Erlin-1 (Erlin1), Mus musculus

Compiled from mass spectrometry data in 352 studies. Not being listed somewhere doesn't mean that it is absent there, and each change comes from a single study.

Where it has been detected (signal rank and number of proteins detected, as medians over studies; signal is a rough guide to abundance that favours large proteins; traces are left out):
- spinal cord macrophages | rank 670 of 8400 (1 study)
- gastric epithelial cells | rank 700 of 4400 (1 study)
- E0771 cells | rank 870 of 6000 (1 study)
- bone marrow inflammatory monocytes | rank 1000 of 6700 (1 study)
- hematopoietic progenitor cells | rank 1100 of 6600 (1 study)
- bone marrow monocytes | rank 970 of 4100 (1 study)
- round spermatids | rank 1500 of 6100 (2 studies, 1300 to 1700)
- brain endothelial cells | rank 1400 of 5500 (3 studies, 1200 to 3100)
- Neuro-2a cells | rank 1700 of 6900 (3 studies, 1700 to 3300)
- AML cells | rank 1500 of 5600 (1 study)
- cerebral microvessels | rank 990 of 2300 (1 study)
- colon epithelium (Mus musculus with Citrobacter rodentium) | rank 1700 of 6300 (1 study)
- Th17 cells | rank 1600 of 6000 (1 study)
- small intestine epithelium | rank 1400 of 4200 (2 studies, 1400 to 1500)
- MutuDC cells | rank 1800 of 6400 (1 study)
- stomach | rank 2000 of 7700 (3 studies, 1400 to 2400)
- Y1 cells | rank 1400 of 3400 (1 study)
- fibroblasts | rank 1900 of 6400 (2 studies, 1800 to 2000)
- IMG microglial cells | rank 2000 of 7700 (2 studies, 1500 to 2600)
- intestinal epithelial cells | rank 2000 of 7300 (1 study)
- kidney tubules | rank 1900 of 6100 (2 studies, 1800 to 1900)
- tendon | rank 1500 of 3600 (1 study)
- forebrain excitatory neurons | rank 1700 of 4700 (1 study)
- testis | rank 1900 of 5500 (8 studies, middle half 1500 to 3000)
- small intestine | rank 2000 of 6000 (2 studies, 1700 to 2400)
- bone marrow neutrophils | rank 1700 of 4000 (3 studies, 1700 to 2800)
- GT1-7 cells | rank 1600 of 3700 (1 study)
- tenocytes | rank 2200 of 6200 (1 study)
- small cell lung cancer cells | rank 2100 of 5700 (1 study)
- MII oocytes | rank 2000 of 5200 (2 studies, 1800 to 2200)
- kidney | rank 2100 of 5800 (18 studies, middle half 1900 to 2800)
- late 1-cell embryo | rank 2000 of 5200 (2 studies, 1800 to 2200)
- hepatocytes | rank 2300 of 6600 (3 studies, 1300 to 2900)
- preosteoclasts | rank 2100 of 5600 (1 study)
- gonadal white adipocytes | rank 2400 of 7600 (1 study)
- NIH-3T3 cells | rank 2100 of 5700 (5 studies, 1100 to 3600)
- late 2-cell embryo | rank 2100 of 5200 (2 studies, 1900 to 2200)
- C2C12 cells | rank 2500 of 7200 (1 study)
- B16-F10 cells | rank 2500 of 7400 (1 study)
- colon epithelial cells | rank 2100 of 4700 (5 studies, 1100 to 2800)
- ML-1 cells | rank 2500 of 7000 (1 study)
- ileum | rank 2400 of 6100 (1 study)
- Hoxb8-derived macrophages | rank 2200 of 5100 (2 studies, 2100 to 2300)
- LLC cells | rank 2300 of 5500 (1 study)
- jejunum | rank 2300 of 5400 (3 studies, 1500 to 3000)
- mIMCD-3 cells | rank 2100 of 4700 (1 study)
- bone marrow-derived macrophages | rank 2400 of 6200 (8 studies, middle half 2100 to 2500)
- embryonic fibroblasts | rank 2500 of 6400 (23 studies, middle half 1800 to 2900)
- activated CD4+ T cells | rank 2100 of 4400 (1 study)
- spermatocytes | rank 2700 of 7000 (1 study)
- blood progenitor cells | rank 2900 of 8300 (1 study)
- blood myeloid cells | rank 2500 of 6000 (1 study)
- proximal colon | rank 2500 of 5900 (1 study)
- inhibitory forebrain neurons | rank 2000 of 3800 (1 study)
- saliva | rank 1700 of 2700 (1 study)
- sperm | rank 2100 of 4200 (3 studies, 1400 to 3000)
- distal colon | rank 2500 of 6000 (1 study)
- macrophages | rank 2400 of 5500 (2 studies, 2100 to 2800)
- fetal liver HSPCs | rank 2000 of 3800 (1 study)
- skin | rank 2400 of 5100 (2 studies, 980 to 3800)
- pancreatic cancer organoids | rank 2400 of 5100 (1 study)
- hypothalamus | rank 2800 of 7100 (2 studies, 2700 to 3000)
- colon | rank 3100 of 8200 (4 studies, 1600 to 4400)
- microglia | rank 2800 of 6300 (7 studies, 570 to 5100)
- epididymal white adipose tissue | rank 2400 of 4800 (3 studies, 1800 to 3400)
- J774A.1 cells | rank 2700 of 5900 (1 study)
- LM3 cells | rank 2600 of 5800 (1 study)
- intestine | rank 2700 of 6000 (4 studies, 1100 to 4100)
- muscle | rank 2100 of 3500 (1 study)
- BV-2 cells | rank 2800 of 6200 (3 studies, 2700 to 3800)
- leukemia stem cells | rank 2800 of 6100 (2 studies, 2300 to 3200)
- muscle stem cells | rank 2700 of 5900 (2 studies, 1700 to 3700)
- adipose tissue | rank 2900 of 6500 (1 study)
- podocytes | rank 2700 of 5500 (2 studies, 2400 to 3000)
- brown adipose tissue | rank 2900 of 6100 (3 studies, 2600 to 5200)
- KP-1 cells | rank 2200 of 3600 (1 study)
- RAW264.7 cells | rank 2600 of 5100 (4 studies, 1100 to 3300)
- spinal cord stem cell cultures | rank 2600 of 4900 (1 study)
- cecum | rank 2400 of 4200 (1 study)
- immortalized bone marrow-derived macrophages | rank 2600 of 4900 (2 studies, 2100 to 3100)
- cortical neurons | rank 3200 of 7300 (2 studies, 2900 to 3400)
- diaphragm | rank 2900 of 6100 (1 study)
- KPK cells | rank 2300 of 3700 (1 study)
- spleen | rank 3300 of 7500 (9 studies, middle half 2500 to 4200)
- nucleus pulposus | rank 2500 of 4300 (1 study)
- lung fibroblasts | rank 3200 of 7100 (1 study)
- liver | rank 2800 of 5600 (46 studies, middle half 2100 to 3300)
- Hoxb8-derived neutrophils | rank 2400 of 3900 (1 study)
- skeletal muscle | rank 2200 of 3300 (3 studies, 1100 to 4300)
- primary neurons | rank 3700 of 9200 (1 study)
- lung neutrophils | rank 2400 of 4000 (2 studies, 2200 to 2600)
- MIN6 cells | rank 3500 of 8300 (1 study)
- cortical GFP-negative cells | rank 2400 of 3900 (2 studies, 2000 to 2900)
- bone marrow | rank 3400 of 7600 (2 studies, 2700 to 4000)
- large intestine | rank 3300 of 7300 (1 study)
- spinal cord neural stem cells | rank 2900 of 5400 (1 study)
- ovary | rank 3500 of 7900 (1 study)
- peritoneal exudate cells | rank 2700 of 4700 (1 study)
- thymus | rank 3500 of 7900 (2 studies, 2300 to 4800)
- glomeruli | rank 3900 of 9700 (1 study)
- astrocytes | rank 3300 of 6800 (2 studies, 2300 to 4300)
- spermatogonia | rank 3100 of 5900 (2 studies, 2600 to 3600)
- osteoclasts | rank 2400 of 3400 (1 study)
- full-grown oocytes | rank 2600 of 4200 (1 study)
- calvarial osteoblasts | rank 2800 of 4800 (1 study)
- lung tumor | rank 3000 of 5500 (1 study)
- prefrontal cortex | rank 3200 of 6200 (3 studies, 3000 to 4000)
- cortical cultures (Mus musculus with Human alphaherpesvirus 1) | rank 2600 of 4100 (1 study)
- liver-recruited macrophages | rank 2800 of 4600 (1 study)
- striatum | rank 3200 of 6100 (6 studies, 1200 to 4100)
- liver sinusoidal endothelial cells | rank 3300 of 6500 (1 study)
- lineage-negative bone marrow cells | rank 2600 of 4000 (1 study)
- T cells | rank 3300 of 6100 (1 study)
- cortical cultures | rank 2700 of 4200 (1 study)
- Th2 cells | rank 3600 of 7200 (2 studies, 2600 to 4600)
- AML12 cells | rank 3200 of 5800 (2 studies, 2800 to 3700)
- mini-oocytes | rank 3300 of 6000 (1 study)
- cultured microglia | rank 3600 of 7000 (1 study)
- hippocampus | rank 3200 of 5700 (16 studies, middle half 3100 to 3900)
- heart | rank 3000 of 4900 (2 studies, 2200 to 3800)
- CLU177 cells | rank 2800 of 4100 (1 study)
- pericytes | rank 3100 of 5000 (1 study)
- primary myoblasts | rank 2800 of 4100 (1 study)
- lymph node T cells | rank 3700 of 7000 (1 study)
- peritoneal mast cells | rank 3000 of 4700 (1 study)
- visceral adipose tissue | rank 4100 of 8700 (1 study)
- subcutaneous adipose tissue | rank 4100 of 8700 (1 study)
- embryonic stem cells | rank 3500 of 6200 (12 studies, middle half 3200 to 3700)
- peritoneal macrophages | rank 3700 of 6800 (1 study)
- quadriceps muscle | rank 2800 of 4000 (1 study)
- lung | rank 3700 of 6800 (10 studies, middle half 3400 to 4100)
- forebrain | rank 3900 of 7600 (1 study)
- skin fibroblasts | rank 3300 of 5400 (1 study)
- brain | rank 3500 of 6100 (21 studies, middle half 2800 to 3600)
- thoracic aorta | rank 4000 of 7900 (1 study)
- pancreatic islets | rank 4200 of 8400 (3 studies, 2900 to 4700)
- heart left ventricle | rank 3300 of 5100 (1 study)
- subcutaneous white adipose tissue | rank 3600 of 6100 (3 studies, 3200 to 3800)
- embryo head | rank 4000 of 7400 (1 study)
- glomerulus | rank 3700 of 6100 (3 studies, 1100 to 4700)
- gonadal adipose tissue | rank 3800 of 6400 (1 study)
- mast cells | rank 3900 of 6600 (1 study)
- B16 cells | rank 3600 of 5600 (1 study)
- Hepa 1-6 cells | rank 4300 of 7800 (1 study)
- cerebral cortex | rank 4100 of 7000 (5 studies, 3900 to 4300)
- CD4+ T cells | rank 4100 of 7100 (3 studies, 3600 to 4600)
- cardiac outflow tract | rank 3900 of 6200 (1 study)
- activated B cells | rank 4400 of 7800 (2 studies, 4400 to 4500)
- cerebellum | rank 4100 of 6700 (4 studies, 3300 to 4600)
- CD8+ T cells | rank 4300 of 7100 (5 studies, 1700 to 4900)
- posterior presomitic mesoderm | rank 4500 of 7800 (1 study)
- splenic red pulp macrophages | rank 4100 of 6400 (1 study)
- hippocampal neurons | rank 4600 of 8000 (1 study)
- CGR8 cells | rank 4100 of 6000 (1 study)
- pluripotent stem cells | rank 4500 of 7000 (1 study)
- B cells | rank 4200 of 6000 (1 study)
- thalamus | rank 5400 of 8800 (1 study)
- anterior presomitic mesoderm | rank 5000 of 7500 (1 study)
- somites | rank 5000 of 7500 (1 study)
- retina | rank 5300 of 7700 (1 study)
- kidney glomerulus | rank 5800 of 8800 (1 study)

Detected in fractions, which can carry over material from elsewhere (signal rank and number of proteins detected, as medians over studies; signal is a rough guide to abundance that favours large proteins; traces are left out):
- bone marrow, membranes | rank 580 of 8500 (1 study)
- intestine, integral membranes | rank 300 of 1900 (1 study)
- forebrain excitatory neurons, nucleus | rank 320 of 2100 (1 study)
- kidney, integral membranes | rank 390 of 1700 (1 study)
- macrophages, ribosomes | rank 400 of 1400 (1 study)
- splenic dendritic cells, intracellular compartment | rank 430 of 1500 (1 study)
- neocortex, polysomes | rank 500 of 2000 (1 study)
- C2C12 cells, nucleus | rank 860 of 5800 (1 study)
- brain, pericentric heterochromatin | rank 660 of 2800 (1 study)
- striatum, synaptosomes | rank 1200 of 7800 (1 study)
- brain microvessels, microvascular fragments | rank 1700 of 9100 (1 study)
- GT1-7 cells, mitochondria | rank 1000 of 3400 (1 study)
- mesothelial cells, membranes | rank 1700 of 6000 (1 study)
- small intestinal epithelial cells, membranes | rank 1900 of 6400 (1 study)

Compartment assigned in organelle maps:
- endoplasmic reticulum | cortical neurons, kidney, liver
- endoplasmic reticulum and golgi apparatus | E14TG2a cells

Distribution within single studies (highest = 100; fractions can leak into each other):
- kidney 100, liver 54, brain 44
- small intestine 100, stomach 97, bone marrow 58, brain 52, down to gonadal adipose tissue 37
- fractions of neural stem cells: whole 100, nucleus 77, cytosol 27
- fractions of 4T1 cells: motile vesicles 100, blebbisomes 52, 2800 g pellet 29, large extracellular vesicles 15, down to small extracellular vesicles 2

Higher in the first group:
- Myc knockout vs control [splenic follicular B cells from mice, sorted and activated in culture with anti-IgM and IL-4 for 24 h]: 1.5-fold (n=3)
- leukemia with heterozygous mutant IL7R vs control pro/pre-B cells [sorted CD45-intermediate B220-intermediate IgM-negative pro- and pre-B cell precursors from bone marrow of mice]: 1.9-fold (n=3)
- CD3/CD28 activation for 48 h vs non-stimulated, empty vector [primary CD4+ T cells from mice transduced with an empty vector]: 1.6-fold (n=4)
- Usp30 knockout vs wild type, IL-2 maintained [in vitro activated cytotoxic T lymphocytes from mouse, maintained in IL-2]: 1.5-fold (n=4)
- CYLD-deficient vs wild-type, day 3 of reprogramming [mouse embryonic fibroblasts and early iPSC colonies during reprogramming with Yamanaka factors]: 1.6-fold (n=3)
- CYLD-deficient vs wild-type, day 4 of reprogramming [mouse embryonic fibroblasts and early iPSC colonies during reprogramming with Yamanaka factors]: 2-fold (n=3)
- day 4 neutrophils vs day 0 progenitors, control cells [neutrophils differentiated from mouse Hoxb8 cells for 4 days vs mouse Hoxb8 cell-derived progenitors, before differentiation]: 2-fold (n=3)
- differentiated enterocyte-like state (Wnt inhibition with IWP-2) vs crypt-like state (Wnt stimulation with CHIR99021) [mini-gut organoids grown from mouse Lgr5+ intestinal stem cells in Matrigel]: 5.4-fold (n=3)
- differentiated (Wnt inhibition, IWP-2) vs crypt-like (Wnt stimulation, CHIR99021) [mini-gut organoids grown in Matrigel from mouse Lgr5+ intestinal stem cells]: 5.3-fold (n=3)
- DEN-induced tumor vs nontumor tissue of DEN-treated mice [mitochondria isolated from liver of adult C3H/HeJ mice]: 1.8-fold (n=9)
- hepatocyte Tsc1 knockout with RagA GTP vs wild type [livers of adult female mice after 24 h fasting]: 1.4-fold (n=4)
- RNF185 shRNA knockdown vs empty pLKO vector control [mouse prostate cancer MPC3 cells]: quantified only in RNF185 knockdown (n=3)
- IFN-γ and LPS (24 h) vs untreated [mouse RAW264.7 macrophage cell line]: 2.2-fold (n=3, technical repeats)
- dietary restriction vs ad libitum feeding [small intestinal crypts of young mice]: 1.6-fold (n=4)
- zygotene vs leptotene spermatocytes [sorted male germ cells from mouse testis]: 1.8-fold (n=3)
- hypoxia vs normoxia, wild type [murine T cells]: 1.7-fold (n=4)

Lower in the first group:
- activated vs naive [primary B cells from mouse lymph nodes]: 1.7-fold (n=3)
- anti-IgM + anti-CD40 + IL-4 (40 h) vs naive [B cells purified from lymph nodes of adult C57BL/6 mice]: 2.9-fold (n=3)
- anti-IgM + IL-4 (40 h) vs naive [B cells purified from lymph nodes of adult C57BL/6 mice]: 3.2-fold (n=3)
- 72 h of epiblast-like cell induction vs untreated [mouse embryonic stem cells (E14TG2a) differentiated towards epiblast-like cells]: 3.1-fold (n=4)
- epiblast-like cells (48 h differentiation) vs naive embryonic stem cells, both wild type [epiblast-like cells differentiated for 48 h from mouse J1 embryonic stem cells vs naive mouse J1 embryonic stem cells cultured in 2i/LIF]: 1.5-fold (n=3)
- 48 h vs 0 h [mouse embryonic stem cell-derived gastruloids]: 2.2-fold (n=3)
- 72 h vs 0 h [mouse embryonic stem cell-derived gastruloids]: 2.1-fold (n=3)
- GCN2iB vs DMSO, in normal arginine medium [mouse MBEC4 brain microvascular endothelial cells]: 1.6-fold (n=3)
- cold (5 °C) vs thermoneutral (30 °C), 3 weeks [subcutaneous white adipose tissue of male C57BL/6J mice]: 1.8-fold (n=5)
- Mov10l1 conditional knockout vs littermate control [testes of adult mice]: 1.6-fold (n=5)
- NHWD870 (4 mg/kg, 3 weeks) vs untreated [testis of six-week-old male C57 mice]: 1.3-fold (n=3)

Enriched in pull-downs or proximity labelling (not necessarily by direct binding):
- RACK2 pull-down vs beads without RACK2 [pull-downs with avidin beads from mouse liver lysate]: 5.2-fold (n=2)
- biotin added vs no biotin, after yeast cell uptake [streptavidin pull-downs from mouse MuTuDC dendritic cells expressing TurboID-IRAP]: 3.7-fold (n=4)

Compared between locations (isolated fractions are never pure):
- MoVes vs small EVs [extracellular vesicles from mouse 4T1 breast cancer cells]: 49-fold higher (n=3)
- MoVes vs large EVs [extracellular vesicles from mouse 4T1 breast cancer cells]: 5.8-fold higher (n=3)
- pericentric heterochromatin vs whole nuclei, brain [Mus musculus brain]: 15-fold higher (n=3)
- isolated brain endothelial cells vs full brain tissue [Mus musculus]: 2.1-fold higher (n=4)
- cerebellum vs hippocampus, males [Mus musculus synaptic membranes]: 2.7-fold lower (n=4)
- villi vs crypts, both pair-fed [Mus musculus]: 2.1-fold higher (n=7)
- kidney vs brain [Mus musculus]: 1.7-fold higher (n=2)
- kidney vs brain [Mus musculus]: 2.2-fold higher (n=2)
- kidney vs liver, ZT4 [Mus musculus nuclear extract]: 2.6-fold higher (n=3)
- kidney vs liver, ZT7 [Mus musculus nuclear extract]: 2.7-fold higher (n=3)
- kidney vs liver, ZT10 [Mus musculus nuclear extract]: 3.9-fold higher (n=3)
- liver vs brain [Mus musculus]: 1.4-fold higher (n=2)
- nucleus vs cytosol [mouse neural stem cells]: 2.8-fold higher (n=4)
- pDC vs cDC1 [Mus musculus]: 1.7-fold lower (n=4)
- podocytes vs endothelial cells [Mus musculus]: 2.5-fold higher (n=5)
- epithelial cell-enriched fraction vs whole jejunum tissue [Mus musculus]: 1.8-fold higher (n=9)
- tendon vs central muscle [soleus muscle of mice, dissected into parts]: quantified only in tendon (n=4)
- tendon vs muscle-tendon junction [soleus muscle of mice, dissected into parts]: 2.1-fold higher (n=4)